Mouse HL-1 cardiomyocytes after 24 h of moderate hypoxia (10% O2) compared with normoxia

HL-1 mouse atrial cardiomyocyte cells were moved to 10% oxygen for 24 hours, a mild hypoxia meant to model the chronic low oxygen seen in cyanotic congenital heart disease. The control cells stayed at normal oxygen. Whole-cell proteomes were then compared. The hypoxic protocol included switching to medium that had been pre-saturated with nitrogen.

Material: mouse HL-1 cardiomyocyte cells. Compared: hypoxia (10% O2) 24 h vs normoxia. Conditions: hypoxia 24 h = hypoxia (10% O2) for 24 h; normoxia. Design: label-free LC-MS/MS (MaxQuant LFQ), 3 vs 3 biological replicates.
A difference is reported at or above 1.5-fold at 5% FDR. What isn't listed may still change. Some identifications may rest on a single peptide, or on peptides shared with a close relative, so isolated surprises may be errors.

Of 2474 proteins tested, 64 were higher and 48 lower in “hypoxia 24 h” than in “normoxia”.

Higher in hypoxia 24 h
Symbol	Fold	Consistent replicates
Hmox1	78x	3/3
Ftl1	11x	3/3
Ptgs2	10x	3/3
Sun2	9x	3/3
Gtse1	8.6x	3/3
Stt3a	8.4x	3/3
Poldip2	6.4x	3/3
Slc38a2	6.2x	3/3
Bid	6.1x	2/2
Smarcc1	5.8x	3/3
Prpf3	5.6x	3/3
Maoa	5.5x	3/3
Sqstm1	4.9x	3/3
Steap3	4.7x	3/3
Cbr3	4.7x	3/3
Naa15/Naa16	4.7x	3/3
Mrpl39	4.6x	3/3
Fth1	4.4x	3/3
H3-3a/H3-5	3.7x	3/3
Atg5	3.6x	3/3
Srxn1	3.3x	3/3
Gclm	3.3x	3/3
Xrn2	3.1x	3/3
Impact	2.8x	3/3
Lrrc47	2.7x	3/3
Clpx	2.7x	3/3
Pdlim3	2.6x	3/3
Hmgcs1/Hmgcs2	2.6x	3/3
Dohh	2.6x	3/3
Acsl4	2.5x	3/3
Tacc2	2.4x	3/3
Camk2d	2.3x	3/3
Slc3a2	2.3x	3/3
Cstf1	2.2x	3/3
Akr1b10	2.1x	3/3
Grpel1	2.1x	3/3
Srsf5	2.1x	3/3
Ctsl	2.1x	3/3
Mtrex	2.1x	3/3
Cyb5b	2.1x	3/3
Pop1	2x	3/3
Coro1b	2x	3/3
Ssr1	2x	3/3
Polr2e	1.8x	3/3
Dhfr	1.8x	3/3
Tbc1d15	1.7x	3/3
Sgpl1	1.7x	3/3
Znf622	1.7x	3/3
Akr1a1	1.7x	3/3
Canx	1.7x	3/3
Uggt1	1.6x	3/3
Sarnp	1.6x	3/3
Mfge8	1.6x	3/3
Hspa1b/Hspa1a	1.6x	3/3
Psat1	1.6x	3/3
Prdx6	1.6x	3/3
Hspa9	1.6x	3/3
Ddx5	1.6x	3/3
Rab6a/Rab6b	1.6x	3/3
Gsta4	1.5x	3/3
Apol9a	1.5x	3/3
Hspd1	1.5x	3/3
Sars1	1.5x	3/3
Vdac1	1.5x	3/3

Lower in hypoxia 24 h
Gene	Fold	Consistent replicates
Ifit3	13x	3/3
Stmn2	6.5x	2/2
Srbd1	5.7x	3/3
Gbp3/Gbp6	5.4x	3/3
Glg1	5.2x	2/2
Cdk18/Cdk16/Cdk17	5x	2/2
Casp8	5x	2/2
Sh3bgrl3	4x	3/3
Phf11	3.7x	3/3
Bst2	3.7x	3/3
Ube2c	3.3x	3/3
Plin2	2.9x	3/3
Cit	2.8x	3/3
Tmsb4x	2.6x	3/3
Nherf1	2.5x	3/3
Ifit1	2.5x	3/3
Col3a1	2.4x	3/3
Rpl36a	2.4x	3/3
Isg15	2.4x	3/3
Sh3glb1	2.3x	3/3
Chmp4b	2.2x	3/3
Rpl7	2.2x	3/3
Ifi204/Ifi205a/Ifi214/…	2.2x	3/3
Ndrg3	2.1x	3/3
Oas3	2x	3/3
Cltb	2x	3/3
Pakap	2x	3/3
Cnn2	2x	3/3
Rnf213	2x	3/3
Dhrs1	1.9x	3/3
Stmn1	1.9x	3/3
Tor3a	1.9x	3/3
C1qbp	1.9x	3/3
Stat1	1.8x	3/3
Epb41l2	1.8x	3/3
Rigi	1.8x	3/3
Utrn	1.8x	3/3
Dynlrb1	1.7x	3/3
P4ha2	1.6x	3/3
Ndufa7	1.6x	3/3
Impa1	1.6x	3/3
Rpl18a	1.6x	3/3
Tubb5	1.6x	3/3
Rpl7a	1.6x	3/3
Rpl18	1.6x	3/3
Rpl8	1.6x	3/3
Rpl35	1.5x	3/3
Rps11	1.5x	3/3

Heme oxygenase 1 rises most strongly, and other stress-response proteins rise with it: both ferritin chains, sulfiredoxin, the glutamate-cysteine ligase regulatory subunit and sequestosome-1. Together these form a typical NRF2-type oxidative-stress signature. Several interferon-stimulated proteins fall, including IFIT3, IFIT1, ISG15, BST2, OAS3 and STAT1. Because the hypoxic cells also received freshly degassed medium, part of the response may reflect the medium change as well as the lower oxygen.